**Danio rerio zgc:103601, arylamine N-acetyltransferase**

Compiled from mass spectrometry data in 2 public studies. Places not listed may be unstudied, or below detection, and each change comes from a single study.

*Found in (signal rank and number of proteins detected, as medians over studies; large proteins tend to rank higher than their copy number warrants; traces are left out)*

- liver: rank 1100 of 5200 (1 study)
- atrium: rank 2000 of 5300 (1 study)
- ventricle: rank 2000 of 5000 (1 study)